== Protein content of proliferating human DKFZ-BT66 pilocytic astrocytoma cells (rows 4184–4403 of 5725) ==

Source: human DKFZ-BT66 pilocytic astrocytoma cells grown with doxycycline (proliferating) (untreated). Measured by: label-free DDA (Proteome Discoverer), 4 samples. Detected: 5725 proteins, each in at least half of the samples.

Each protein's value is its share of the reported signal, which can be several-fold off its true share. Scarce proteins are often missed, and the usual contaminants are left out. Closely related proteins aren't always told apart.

gene name	description	amount (ppm)	found in
IVNS1ABP	Influenza virus NS1A-binding protein	5.1	4/4
DCHS1	Protocadherin-16	5.1	4/4
ABLIM1	Actin-binding LIM protein 1	5.1	4/4
BMP2K	BMP-2-inducible protein kinase	5.1	4/4
SYF2	Pre-mRNA-splicing factor SYF2	5.1	4/4
IDS	Iduronate 2-sulfatase	5.1	4/4
DKK3	Dickkopf-related protein 3	5.1	4/4
EPHA4	Ephrin type-A receptor 4	5.1	4/4
ZMYM2	Zinc finger MYM-type protein 2	5.1	4/4
UBE2G1	Ubiquitin-conjugating enzyme E2 G1	5.1	4/4
NOP10	H/ACA ribonucleoprotein complex subunit 3	5.1	4/4
MRM3	rRNA methyltransferase 3, mitochondrial	5.1	4/4
SUPT4H1	Transcription elongation factor SPT4	5.1	4/4
INTS8	Integrator complex subunit 8	5.1	4/4
CD274	Programmed cell death 1 ligand 1	5	4/4
BMS1	Ribosome biogenesis protein BMS1 homolog	5	4/4
DESI2	Deubiquitinase DESI2	5	4/4
XPC	DNA repair protein complementing XP-C cells	5	4/4
MYL6B	Myosin light chain 6B	5	4/4
ARFIP2	Arfaptin-2	5	4/4
TSC22D4	TSC22 domain family protein 4	5	4/4
CHTF18	Chromosome transmission fidelity protein 18 homolog	5	4/4
UBQLN4	Ubiquilin-4	5	4/4
POLR2I	DNA-directed RNA polymerase II subunit RPB9	5	4/4
MYO5A	Unconventional myosin-Va	5	4/4
VPS33B	Vacuolar protein sorting-associated protein 33B	5	4/4
UQCC1	Ubiquinol-cytochrome c reductase complex assembly factor 1	5	4/4
NRF1	Nuclear respiratory factor 1	5	4/4
BRD2	Bromodomain-containing protein 2	5	4/4
VPS53	Vacuolar protein sorting-associated protein 53 homolog	5	4/4
FYN	Tyrosine-protein kinase Fyn	5	4/4
DYSF	Dysferlin	4.9	4/4
ARL8A	ADP-ribosylation factor-like protein 8A	4.9	4/4
LAMB3	Laminin subunit beta-3	4.9	4/4
APTX	Aprataxin	4.9	4/4
SHCBP1	SHC SH2 domain-binding protein 1	4.9	4/4
SLC7A1	High affinity cationic amino acid transporter 1	4.9	4/4
MT1X	Metallothionein-1X	4.9	4/4
TEAD1	Transcriptional enhancer factor TEF-1	4.9	4/4
BABAM2	BRISC and BRCA1-A complex member 2	4.9	4/4
ARHGEF10	Rho guanine nucleotide exchange factor 10	4.9	4/4
AFAP1L1	Actin filament-associated protein 1-like 1	4.9	4/4
DCTN5	Dynactin subunit 5	4.9	4/4
PRIM1	DNA primase small subunit	4.9	4/4
INTS14	Integrator complex subunit 14	4.9	4/4
TACC2	Transforming acidic coiled-coil-containing protein 2	4.9	4/4
TOX4	TOX high mobility group box family member 4	4.9	4/4
MED19	Mediator of RNA polymerase II transcription subunit 19	4.9	4/4
CTNNA2	Catenin alpha-2	4.9	4/4
DPY30	Protein dpy-30 homolog	4.8	4/4
THOC7	THO complex subunit 7	4.8	4/4
AP1S2	AP-1 complex subunit sigma-2	4.8	4/4
HMGCS1	Hydroxymethylglutaryl-CoA synthase, cytoplasmic	4.8	4/4
RMDN2	Regulator of microtubule dynamics protein 2	4.8	4/4
CMTM6	CKLF-like MARVEL transmembrane domain-containing protein 6	4.8	4/4
POMGNT1	Protein O-linked-mannose beta-1,2-N-acetylglucosaminyltransferase 1	4.8	4/4
ANTXR2	Anthrax toxin receptor 2	4.8	4/4
PTBP2	Polypyrimidine tract-binding protein 2	4.8	4/4
RPS6KA1	Ribosomal protein S6 kinase alpha-1	4.8	4/4
THBS3	Thrombospondin-3	4.8	4/4
EXD2	Exonuclease 3'-5' domain-containing protein 2	4.8	4/4
POLR1D	DNA-directed RNA polymerases I and III subunit RPAC2	4.8	4/4
CTPS2	CTP synthase 2	4.8	4/4
CKAP2	Cytoskeleton-associated protein 2	4.8	4/4
ERRFI1	ERBB receptor feedback inhibitor 1	4.8	4/4
SMTN	Smoothelin	4.8	4/4
TNFAIP6	Tumor necrosis factor-inducible gene 6 protein	4.8	4/4
KEAP1	Kelch-like ECH-associated protein 1	4.8	4/4
OSTM1	Osteopetrosis-associated transmembrane protein 1	4.7	4/4
PEX19	Peroxisomal biogenesis factor 19	4.7	4/4
GTF3C2	General transcription factor 3C polypeptide 2	4.7	4/4
PTER	N-acetyltaurine hydrolase	4.7	4/4
MGAT4B	Alpha-1,3-mannosyl-glycoprotein 4-beta-N-acetylglucosaminyltransferase B	4.7	4/4
SLC25A37	Mitoferrin-1	4.7	4/4
PARD3	Partitioning defective 3 homolog	4.7	4/4
APPL1	DCC-interacting protein 13-alpha	4.7	4/4
ZBTB10	Zinc finger and BTB domain-containing protein 10	4.7	4/4
FOXK2	Forkhead box protein K2	4.7	4/4
TUBGCP4	Gamma-tubulin complex component 4	4.7	4/4
CAND2	Cullin-associated NEDD8-dissociated protein 2	4.7	4/4
ZNRD2	Protein ZNRD2	4.7	4/4
HOMER3	Homer protein homolog 3	4.7	4/4
ZNF618	Zinc finger protein 618	4.7	4/4
SNIP1	Smad nuclear-interacting protein 1	4.7	4/4
PTDSS1	Phosphatidylserine synthase 1	4.7	4/4
SBF1	Myotubularin-related protein 5	4.7	4/4
PLA2G15	Lysosomal phospholipase A and acyltransferase	4.7	4/4
CDK17	Cyclin-dependent kinase 17	4.6	4/4
SNCA	Alpha-synuclein	4.6	4/4
PDLIM2	PDZ and LIM domain protein 2	4.6	4/4
TRMT1	tRNA (guanine(26)-N(2))-dimethyltransferase	4.6	4/4
EXOC6B	Exocyst complex component 6B	4.6	4/4
LAMTOR5	Ragulator complex protein LAMTOR5	4.6	4/4
ARMCX2	Armadillo repeat-containing X-linked protein 2	4.6	4/4
STX18	Syntaxin-18	4.6	4/4
VPS37B	Vacuolar protein sorting-associated protein 37B	4.6	4/4
TAB1	TGF-beta-activated kinase 1 and MAP3K7-binding protein 1	4.6	4/4
ASAP2	Arf-GAP with SH3 domain, ANK repeat and PH domain-containing protein 2	4.6	4/4
SMPD1	Sphingomyelin phosphodiesterase	4.6	4/4
NDUFAF7	Protein arginine methyltransferase NDUFAF7, mitochondrial	4.6	4/4
PIP4K2B	Phosphatidylinositol 5-phosphate 4-kinase type-2 beta	4.6	4/4
DICER1	Endoribonuclease Dicer	4.6	4/4
SLC25A15	Mitochondrial ornithine transporter 1	4.6	4/4
RAB8B	Ras-related protein Rab-8B	4.6	4/4
MORF4L2	Mortality factor 4-like protein 2	4.6	4/4
JAK1	Tyrosine-protein kinase JAK1	4.6	4/4
ARHGAP24	Rho GTPase-activating protein 24	4.5	4/4
UTP6	U3 small nucleolar RNA-associated protein 6 homolog	4.5	4/4
SLC12A9	Solute carrier family 12 member 9	4.5	4/4
THEM6	Protein THEM6	4.5	4/4
TCF12	Transcription factor 12	4.5	4/4
IFI44L	Interferon-induced protein 44-like	4.5	4/4
CEP97	Centrosomal protein of 97 kDa	4.5	4/4
TAF9B	Transcription initiation factor TFIID subunit 9B	4.5	4/4
PPP1R2B	Protein phosphatase inhibitor 2 family member B	4.5	4/4
UBA5	Ubiquitin-like modifier-activating enzyme 5	4.5	4/4
CMTR1	Cap-specific mRNA (nucleoside-2'-O-)-methyltransferase 1	4.5	4/4
INPPL1	Phosphatidylinositol 3,4,5-trisphosphate 5-phosphatase 2	4.5	4/4
OSGEPL1	tRNA N6-adenosine threonylcarbamoyltransferase, mitochondrial	4.5	3/4
MED4	Mediator of RNA polymerase II transcription subunit 4	4.5	4/4
BLOC1S2	Biogenesis of lysosome-related organelles complex 1 subunit 2	4.5	4/4
SMAP1	Stromal membrane-associated protein 1	4.5	4/4
WDR54	WD repeat-containing protein 54	4.5	4/4
LYRM4	LYR motif-containing protein 4	4.4	4/4
VPS26C	Vacuolar protein sorting-associated protein 26C	4.4	4/4
SLC4A1AP	Kanadaptin	4.4	4/4
MSI2	RNA-binding protein Musashi homolog 2	4.4	4/4
CDC42EP4	Cdc42 effector protein 4	4.4	4/4
KMT2D	Histone-lysine N-methyltransferase 2D	4.4	4/4
NT5C3A	Cytosolic 5'-nucleotidase 3A	4.4	4/4
MICAL3	[F-actin]-monooxygenase MICAL3	4.4	4/4
RERE	Arginine-glutamic acid dipeptide repeats protein	4.4	4/4
SEPTIN6	Septin-6	4.4	4/4
CCNL1	Cyclin-L1	4.4	4/4
DDX60	Probable ATP-dependent RNA helicase DDX60	4.4	4/4
GPN1	GPN-loop GTPase 1	4.4	4/4
PITHD1	PITH domain-containing protein 1	4.4	4/4
PNO1	RNA-binding protein PNO1	4.4	4/4
RRM2B	Ribonucleoside-diphosphate reductase subunit M2 B	4.4	4/4
UBE2R2	Ubiquitin-conjugating enzyme E2 R2	4.4	4/4
PAXIP1	PAX-interacting protein 1	4.4	4/4
GTF2B	Transcription initiation factor IIB	4.3	4/4
SUOX	Sulfite oxidase, mitochondrial	4.3	4/4
SRGAP2	SLIT-ROBO Rho GTPase-activating protein 2	4.3	4/4
DAGLB	Diacylglycerol lipase-beta	4.3	4/4
WRAP53	Telomerase Cajal body protein 1	4.3	4/4
MPV17L2	Mpv17-like protein 2	4.3	4/4
DNASE1L1	Deoxyribonuclease-1-like 1	4.3	4/4
DOCK5	Dedicator of cytokinesis protein 5	4.3	4/4
ENPP4	Bis(5'-adenosyl)-triphosphatase ENPP4	4.3	4/4
SELENOM	Selenoprotein M	4.3	4/4
IL6	Interleukin-6	4.3	4/4
COMMD2	COMM domain-containing protein 2	4.3	4/4
MRGBP	MRG/MORF4L-binding protein	4.3	4/4
GMIP	GEM-interacting protein	4.3	4/4
SUZ12	Polycomb protein SUZ12	4.3	4/4
ARHGAP5	Rho GTPase-activating protein 5	4.3	4/4
RABEP1	Rab GTPase-binding effector protein 1	4.3	4/4
DCAF7	DDB1- and CUL4-associated factor 7	4.3	4/4
CDH11	Cadherin-11	4.3	4/4
QPRT	Nicotinate-nucleotide pyrophosphorylase [carboxylating]	4.3	4/4
ABCB6	ATP-binding cassette sub-family B member 6	4.3	4/4
FIBP	Acidic fibroblast growth factor intracellular-binding protein	4.3	4/4
PNPLA8	Calcium-independent phospholipase A2-gamma	4.3	4/4
GTF2H4	General transcription factor IIH subunit 4	4.2	4/4
RNASEH2B	Ribonuclease H2 subunit B	4.2	4/4
VPS13C	Intermembrane lipid transfer protein VPS13C	4.2	4/4
CUX1	Homeobox protein cut-like 1	4.2	4/4
PEX6	Peroxisomal ATPase PEX6	4.2	4/4
POTEKP	Putative beta-actin-like protein 3	4.2	4/4
RFX5	DNA-binding protein RFX5	4.2	4/4
BDH1	D-beta-hydroxybutyrate dehydrogenase, mitochondrial	4.2	4/4
CEPT1	Choline/ethanolaminephosphotransferase 1	4.2	4/4
EIF1AD	Probable RNA-binding protein EIF1AD	4.2	4/4
TRIM21	E3 ubiquitin-protein ligase TRIM21	4.2	4/4
C3orf38	Uncharacterized protein C3orf38	4.2	4/4
UPF3B	Regulator of nonsense transcripts 3B	4.2	4/4
RASSF8	Ras association domain-containing protein 8	4.2	4/4
PPP2R5B	Serine/threonine-protein phosphatase 2A 56 kDa regulatory subunit beta isoform	4.2	4/4
RUNX2	Runt-related transcription factor 2	4.2	4/4
CRYZL1	Quinone oxidoreductase-like protein 1	4.1	4/4
RAB11FIP5	Rab11 family-interacting protein 5	4.1	4/4
PTPRS	Receptor-type tyrosine-protein phosphatase S	4.1	4/4
PRKCI	Protein kinase C iota type	4.1	4/4
ABCA1	Phospholipid-transporting ATPase ABCA1	4.1	4/4
VWA5A	von Willebrand factor A domain-containing protein 5A	4.1	4/4
TRAPPC5	Trafficking protein particle complex subunit 5	4.1	4/4
ANAPC4	Anaphase-promoting complex subunit 4	4.1	4/4
IGBP1	Immunoglobulin-binding protein 1	4.1	4/4
YBEY	Endoribonuclease YbeY	4.1	4/4
SHOC2	Leucine-rich repeat protein SHOC-2	4.1	4/4
GIT2	ARF GTPase-activating protein GIT2	4.1	4/4
USP48	Ubiquitin carboxyl-terminal hydrolase 48	4.1	4/4
ICE1	Little elongation complex subunit 1	4.1	4/4
ATF7	Cyclic AMP-dependent transcription factor ATF-7	4.1	4/4
UBE2H	Ubiquitin-conjugating enzyme E2 H	4.1	4/4
ARHGAP12	Rho GTPase-activating protein 12	4.1	4/4
ZNF185	Zinc finger protein 185	4.1	4/4
DPY19L1	Protein C-mannosyl-transferase DPY19L1	4.1	4/4
UXS1	UDP-glucuronic acid decarboxylase 1	4.1	4/4
B3GLCT	Beta-1,3-glucosyltransferase	4.1	4/4
DHX36	ATP-dependent DNA/RNA helicase DHX36	4	4/4
CSNK1G2	Casein kinase I isoform gamma-2	4	4/4
ZMAT2	Zinc finger matrin-type protein 2	4	4/4
PLA2G4A	Cytosolic phospholipase A2	4	4/4
PPP3CB	Serine/threonine-protein phosphatase 2B catalytic subunit beta isoform	4	4/4
P2RX4	P2X purinoceptor 4	4	4/4
DNM3	Dynamin-3	4	4/4
GGCX	Vitamin K-dependent gamma-carboxylase	4	4/4
KIDINS220	Kinase D-interacting substrate of 220 kDa	4	4/4
RB1CC1	RB1-inducible coiled-coil protein 1	4	4/4
RCCD1	RCC1 domain-containing protein 1	4	4/4
SLU7	Pre-mRNA-splicing factor SLU7	4	4/4
IRF3	Interferon regulatory factor 3	4	4/4
PWWP2A	PWWP domain-containing protein 2A	4	4/4
UBL7	Ubiquitin-like protein 7	4	4/4
YIPF2	Protein YIPF2	4	4/4
NFYB	Nuclear transcription factor Y subunit beta	4	4/4
TPST1	Protein-tyrosine sulfotransferase 1	4	4/4
POLR1G	DNA-directed RNA polymerase I subunit RPA34	4	4/4